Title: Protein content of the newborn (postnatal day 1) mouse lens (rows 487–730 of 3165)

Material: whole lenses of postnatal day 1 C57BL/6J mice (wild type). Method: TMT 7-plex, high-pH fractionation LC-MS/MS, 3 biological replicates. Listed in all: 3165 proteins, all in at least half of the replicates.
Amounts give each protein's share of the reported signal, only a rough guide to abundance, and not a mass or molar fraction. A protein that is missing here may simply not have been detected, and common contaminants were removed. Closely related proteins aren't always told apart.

Putative hydrolase DDAH2 (Ddah2): 110 ppm; Cold shock domain-containing protein E1 (Csde1): 110 ppm; Hepatoma-derived growth factor (Hdgf): 110 ppm; S-formylglutathione hydrolase (Esd): 100 ppm; Prosaposin (Psap): 100 ppm; Vesicle-associated membrane protein-associated protein A (Vapa): 100 ppm; Far upstream element-binding protein 1 (Fubp1): 100 ppm; Hydroxyacyl-coenzyme A dehydrogenase, mitochondrial (Hadh): 100 ppm; Large ribosomal subunit protein P1 (Rplp1): 100 ppm.
Thimet oligopeptidase (Thop1): 100 ppm; Farnesyl pyrophosphate synthase (Fdps): 100 ppm; Protein S100-A4 (S100a4): 100 ppm; Thioredoxin domain-containing protein 5 (Txndc5): 100 ppm; NADH-cytochrome b5 reductase 3 (Cyb5r3): 100 ppm; Synemin (Synm): 100 ppm; AP-2 complex subunit alpha-2 (Ap2a2/Ap2a1): 100 ppm; Eukaryotic translation initiation factor 3 subunit I (Eif3i): 100 ppm; Paralemmin-1 (Palm/Pakap): 100 ppm.
S-methyl-5'-thioadenosine phosphorylase (Mtap): 100 ppm; Guanine nucleotide-binding protein G(I)/G(S)/G(T) subunit beta-1 (Gnb1/Gnb2): 99 ppm; Heterogeneous nuclear ribonucleoprotein L (Hnrnpl): 99 ppm; Histone-binding protein RBBP7 (Rbbp7/Rbbp4): 99 ppm; Reticulon-4 (Rtn4): 99 ppm; Leukotriene A-4 hydrolase (Lta4h): 99 ppm; 14-3-3 protein beta/alpha (Ywhab): 99 ppm; Proteasome subunit beta type-7 (Psmb7): 98 ppm; Caprin-1 (Caprin1): 97 ppm.
Probable ATP-dependent RNA helicase DDX17 (Ddx17/Ddx5): 97 ppm; Lengsin (Lgsn): 96 ppm; Actin-related protein 3 (Actr3): 96 ppm; Small ribosomal subunit protein uS11 (Rps14): 96 ppm; ADP-ribosylation factor 4 (Arf4/Arf3/Arf5): 96 ppm; Talin-2 (Tln2): 96 ppm; Mitogen-activated protein kinase 1 (Mapk1): 95 ppm; ATP synthase peripheral stalk subunit b, mitochondrial (Atp5pb): 95 ppm; Xaa-Pro dipeptidase (Pepd): 95 ppm.
(E3-independent) E2 ubiquitin-conjugating enzyme UBE2O (Ube2o): 94 ppm; Chloride intracellular channel protein 1 (Clic1): 94 ppm; Ubiquitin-conjugating enzyme E2 variant 1 (Ube2v1): 94 ppm; S-phase kinase-associated protein 1 (Skp1): 94 ppm; Serine/arginine-rich splicing factor 1 (Srsf1): 93 ppm; Alpha-centractin (Actr1a/Actr1b): 93 ppm; F-actin-capping protein subunit beta (Capzb): 93 ppm; Calpain-2 catalytic subunit (Capn2): 93 ppm; Proteasome subunit beta type-1 (Psmb1): 92 ppm.
Actin-related protein 2/3 complex subunit 1A (Arpc1a): 92 ppm; Dipeptidyl peptidase 3 (Dpp3): 92 ppm; Monofunctional C1-tetrahydrofolate synthase, mitochondrial (Mthfd1l): 91 ppm; Stathmin (Stmn1): 90 ppm; Alpha-actinin-1 (Actn1): 90 ppm; Cytochrome c oxidase subunit NDUFA4 (Ndufa4): 90 ppm; Proteasome subunit beta type-2 (Psmb2): 90 ppm; Dynactin subunit 1 (Dctn1): 89 ppm; Adenosine kinase (Adk): 89 ppm.
Gamma-glutamylcyclotransferase (Ggct): 89 ppm; Ubiquitin-like FUBI-ribosomal protein eS30 fusion protein (Fau): 89 ppm; Isopentenyl-diphosphate Delta-isomerase 1 (Idi1): 88 ppm; Lysine--tRNA ligase (Kars1): 88 ppm; Importin subunit alpha-3 (Kpna4/Kpna3): 88 ppm; Dynamin-1-like protein (Dnm1l): 88 ppm; Cell adhesion molecule 1 (Cadm1): 88 ppm; Echinoderm microtubule-associated protein-like 2 (Eml2): 88 ppm; B-cell receptor-associated protein 31 (Bcap31): 88 ppm.
Phenylalanine--tRNA ligase beta subunit (Farsb): 87 ppm; Cytochrome c, somatic (Cycs): 87 ppm; RNA-splicing ligase RtcB homolog (Rtcb): 87 ppm; Sorcin (Sri): 87 ppm; Large ribosomal subunit protein eL22 (Rpl22): 87 ppm; Elongin-C (Eloc): 87 ppm; DnaJ homolog subfamily A member 1 (Dnaja1): 87 ppm; Lamin-B1 (Lmnb1): 86 ppm; Calponin-3 (Cnn3): 86 ppm.
Hemoglobin subunit beta-H1 (Hbb-bh1/Hbb-y): 85 ppm; Pre-mRNA-processing factor 19 (Prpf19): 85 ppm; Cadherin-2 (Cdh2): 85 ppm; Tripeptidyl-peptidase 2 (Tpp2): 85 ppm; Ras-related protein Rab-14 (Rab14): 85 ppm; Translin (Tsn): 84 ppm; Transcription factor BTF3 (Btf3): 83 ppm; Exportin-1 (Xpo1): 83 ppm; Nardilysin (Nrdc): 83 ppm.
Endothelial differentiation-related factor 1 (Edf1): 83 ppm; RNA transcription, translation and transport factor protein (RTRAF): 82 ppm; Platelet-activating factor acetylhydrolase IB subunit alpha1 (Pafah1b3): 82 ppm; 2-oxoglutarate dehydrogenase complex component E1 (Ogdh): 81 ppm; Actin-related protein 2/3 complex subunit 2 (Arpc2): 81 ppm; Tubulin-specific chaperone D (Tbcd): 81 ppm; Trifunctional enzyme subunit alpha, mitochondrial (Hadha): 81 ppm; Prefoldin subunit 3 (Vbp1): 81 ppm; Peroxiredoxin-6 (Prdx6): 81 ppm.
Heterogeneous nuclear ribonucleoproteins C1/C2 (Hnrnpc): 80 ppm; Methionine--tRNA ligase, cytoplasmic (Mars1): 80 ppm; Leucine-rich repeat-containing protein 59 (Lrrc59): 80 ppm; Drebrin (Dbn1): 80 ppm; Proteasome activator complex subunit 1 (Psme1): 80 ppm; Inosine-5'-monophosphate dehydrogenase 2 (Impdh2): 80 ppm; Sorting nexin-5 (Snx5): 79 ppm; Single-pass membrane and coiled-coil domain-containing protein 3 (Smco3): 79 ppm; Large ribosomal subunit protein eL36 (Rpl36): 78 ppm.
AP-2 complex subunit mu (Ap2m1): 78 ppm; Glyoxylate reductase/hydroxypyruvate reductase (Grhpr): 78 ppm; Hsp90 co-chaperone Cdc37 (Cdc37): 78 ppm; ATP-dependent RNA helicase DDX3X (Ddx3x): 78 ppm; Large ribosomal subunit protein eL42 (Rpl36a): 77 ppm; 26S proteasome non-ATPase regulatory subunit 14 (Psmd14): 77 ppm; Copper transport protein ATOX1 (Atox1): 77 ppm; Alpha-2-macroglobulin receptor-associated protein (Lrpap1): 77 ppm; Eukaryotic translation initiation factor 3 subunit D (Eif3d): 76 ppm.
Dystonin (Dst): 76 ppm; Heat shock protein 105 kDa (Hsph1): 76 ppm; Phosphatidylinositol transfer protein alpha isoform (Pitpna/Pitpnb): 76 ppm; RNA-binding protein FUS (Fus): 75 ppm; Ras-related protein Rab-2A (Rab2a): 75 ppm; Septin-7 (Septin7): 75 ppm; Ras-related protein Rab-7a (Rab7a): 75 ppm; Heterogeneous nuclear ribonucleoprotein F (Hnrnpf): 75 ppm; 26S proteasome non-ATPase regulatory subunit 7 (Psmd7): 74 ppm.
L-lactate dehydrogenase B chain (Ldhb/Ldha): 74 ppm; Vacuolar protein sorting-associated protein 35 (Vps35): 74 ppm; Eukaryotic translation initiation factor 3 subunit K (Eif3k): 74 ppm; Guanine nucleotide-binding protein G(i) subunit alpha-3 (Gnai3/Gnas/Gna13/…): 74 ppm; Serine/threonine-protein kinase PAK 2 (Pak2): 73 ppm; Ubiquitin-conjugating enzyme E2 K (Ube2k): 73 ppm; Beta-adducin (Add2): 71 ppm; Nck-associated protein 1 (Nckap1): 71 ppm; Alpha-soluble NSF attachment protein (Napa): 71 ppm.
Protein O-GlcNAcase (Oga): 71 ppm; CUGBP Elav-like family member 1 (Celf1): 71 ppm; Proteasome subunit beta type-4 (Psmb4): 71 ppm; Heterogeneous nuclear ribonucleoprotein H2 (Hnrnph2/Hnrnph1): 71 ppm; Eukaryotic translation initiation factor 4H (Eif4h): 71 ppm; Synaptobrevin homolog YKT6 (Ykt6): 71 ppm; V-type proton ATPase subunit E 1 (Atp6v1e1): 71 ppm; Unconventional myosin-VI (Myo6): 71 ppm; COP9 signalosome complex subunit 1 (Gps1): 71 ppm.
High mobility group protein HMG-I/HMG-Y (Hmga1): 71 ppm; Activated RNA polymerase II transcriptional coactivator p15 (Sub1): 71 ppm; Chromobox protein homolog 3 (Cbx3): 70 ppm; General vesicular transport factor p115 (Uso1): 70 ppm; Protein NDRG1 (Ndrg1): 70 ppm; Integrin beta-1 (Itgb1): 70 ppm; ADP-ribosylation factor 3 (Arf3): 70 ppm, found in 2 of 3; Cytochrome b-c1 complex subunit 2, mitochondrial (Uqcrc2): 70 ppm; Lupus La protein homolog (Ssb): 70 ppm.
cAMP-dependent protein kinase catalytic subunit alpha (Prkaca/Prkacb): 70 ppm; Eukaryotic translation initiation factor 3 subunit G (Eif3g): 69 ppm; Leucine-rich PPR motif-containing protein, mitochondrial (Lrpprc): 69 ppm; Glycerol-3-phosphate dehydrogenase 1-like protein (Gpd1l): 69 ppm; Proteasome subunit beta type-3 (Psmb3): 69 ppm; V-type proton ATPase subunit B, brain isoform (Atp6v1b2): 69 ppm; Elongation factor Tu, mitochondrial (Tufm): 69 ppm; Microtubule-associated protein RP/EB family member 1 (Mapre1): 69 ppm; Prohibitin-2 (Phb2): 68 ppm.
RNA-binding protein FXR1 (Fxr1): 68 ppm; Aminoacyl tRNA synthase complex-interacting multifunctional protein 1 (Aimp1): 68 ppm; Eukaryotic translation initiation factor 1A, X-chromosomal (Eif1ax): 68 ppm; Eukaryotic translation initiation factor 3 subunit M (Eif3m): 68 ppm; Eukaryotic translation initiation factor 4 gamma 2 (Eif4g2): 67 ppm; Actin-related protein 2/3 complex subunit 5 (Arpc5): 67 ppm; DnaJ homolog subfamily B member 1 (Dnajb1): 67 ppm; Ubiquitin carboxyl-terminal hydrolase 10 (Usp10): 67 ppm; Histidine--tRNA ligase, cytoplasmic (Hars1): 67 ppm.
4-trimethylaminobutyraldehyde dehydrogenase (Aldh9a1): 66 ppm; RuvB-like 1 (Ruvbl1): 66 ppm; Succinate dehydrogenase [ubiquinone] flavoprotein subunit, mitochondrial (Sdha): 66 ppm; Fumarate hydratase, mitochondrial (Fh): 66 ppm; Huntingtin-interacting protein 1 (Hip1): 66 ppm; Splicing regulator ARVCF (Arvcf): 66 ppm; Protein 4.1 (Epb41): 65 ppm; Poly(U)-binding-splicing factor PUF60 (Puf60): 65 ppm; ATP synthase peripheral stalk subunit d, mitochondrial (Atp5pd): 65 ppm.
SUMO-activating enzyme subunit 2 (Uba2): 64 ppm; Non-selective voltage-gated ion channel VDAC1 (Vdac1): 64 ppm; Protein arginine N-methyltransferase 5 (Prmt5): 64 ppm; PDZ and LIM domain protein 1 (Pdlim1): 64 ppm; COP9 signalosome complex subunit 2 (Cops2): 64 ppm; Sterol carrier protein 2 (Scp2): 64 ppm; Vinculin (Vcl): 64 ppm; Xaa-Pro aminopeptidase 1 (Xpnpep1): 64 ppm; Electron transfer flavoprotein subunit alpha, mitochondrial (Etfa): 64 ppm.
Coatomer subunit delta (Arcn1): 63 ppm; Myosin light polypeptide 6 (Myl6): 63 ppm; DIS3-like exonuclease 2 (Dis3l2): 63 ppm; Vigilin (Hdlbp): 63 ppm; Serum paraoxonase/arylesterase 2 (Pon2): 63 ppm; Proteasome subunit alpha type-2 (Psma2): 63 ppm; Actin-related protein 2 (Actr2): 63 ppm; Phenylalanine--tRNA ligase alpha subunit (Farsa): 62 ppm; Coatomer subunit beta (Copb1): 62 ppm.
Kinectin (Ktn1): 62 ppm; Aldehyde dehydrogenase, mitochondrial (Aldh2): 62 ppm; TAR DNA-binding protein 43 (Tardbp): 61 ppm; High mobility group protein HMGI-C (Hmga2): 61 ppm; UDP-glucose:glycoprotein glucosyltransferase 1 (Uggt1): 61 ppm; ATP-binding cassette sub-family F member 1 (Abcf1): 61 ppm; Acylamino-acid-releasing enzyme (Apeh): 61 ppm; Eukaryotic translation initiation factor 4E (Eif4e): 61 ppm; Electron transfer flavoprotein subunit beta (Etfb): 61 ppm.
Thioredoxin-like protein 1 (Txnl1): 60 ppm; Elongator complex protein 1 (Elp1): 60 ppm; Golgi apparatus protein 1 (Glg1): 60 ppm; Ras GTPase-activating protein-binding protein 1 (G3bp1): 60 ppm; Coxsackievirus and adenovirus receptor homolog (Cxadr): 60 ppm; Dihydrolipoyl dehydrogenase, mitochondrial (Dld): 60 ppm; Dynein light chain 1, cytoplasmic (Dynll1): 60 ppm; Microtubule-associated protein RP/EB family member 3 (Mapre3/Mapre1): 59 ppm; Multifunctional protein CAD (Cad): 59 ppm.
NADPH--cytochrome P450 reductase (Por): 59 ppm; Serine hydroxymethyltransferase, mitochondrial (Shmt2): 59 ppm; STE20/SPS1-related proline-alanine-rich protein kinase (Stk39): 59 ppm; Sorbin and SH3 domain-containing protein 1 (Sorbs1): 59 ppm; Cullin-1 (Cul1): 59 ppm; Kinesin light chain 1 (Klc1): 59 ppm; Splicing factor 3B subunit 3 (Sf3b3): 59 ppm; Myristoylated alanine-rich C-kinase substrate (Marcks): 59 ppm; Reticulon-3 (Rtn3): 58 ppm.
Glucose-6-phosphate 1-dehydrogenase X (G6pdx): 58 ppm; Calcium-binding protein 39 (Cab39): 58 ppm; AP-2 complex subunit alpha-1 (Ap2a1): 58 ppm; Amphiphysin (Amph): 58 ppm; Probable ATP-dependent RNA helicase DDX5 (Ddx5): 58 ppm; Calumenin (Calu): 57 ppm; EH domain-containing protein 1 (Ehd1): 57 ppm; Eukaryotic translation initiation factor 3 subunit F (Eif3f): 57 ppm; Cullin-4A (Cul4a/Cul4b): 57 ppm.
Matrin-3 (Matr3): 57 ppm; Protein SGT1 homolog (Sugt1): 57 ppm; ELAV-like protein 1 (Elavl1): 56 ppm; AP-2 complex subunit beta (Ap2b1): 56 ppm; Ornithine aminotransferase, mitochondrial (Oat): 56 ppm; Non-selective voltage-gated ion channel VDAC2 (Vdac2): 56 ppm; Transportin-1 (Tnpo1/Tnpo2): 55 ppm; Polypeptide N-acetylgalactosaminyltransferase 2 (Galnt2): 55 ppm; Guanine nucleotide-binding protein G(I)/G(S)/G(O) subunit gamma-5 (Gng5): 55 ppm.
E3 ubiquitin-protein ligase UBR4 (Ubr4): 55 ppm; SUMO-activating enzyme subunit 1 (Sae1): 55 ppm; Tubulin beta-6 chain (Tubb6): 55 ppm; Delta-1-pyrroline-5-carboxylate synthase (Aldh18a1): 55 ppm; Galectin-1 (Lgals1): 55 ppm; ATP-dependent RNA helicase A (Dhx9): 55 ppm; Coronin-1C (Coro1c): 55 ppm; COP9 signalosome complex subunit 5 (Cops5): 55 ppm; Dynamin-2 (Dnm2/Dnm3): 54 ppm.
Mitogen-activated protein kinase 3 (Mapk3/Mapk1): 54 ppm.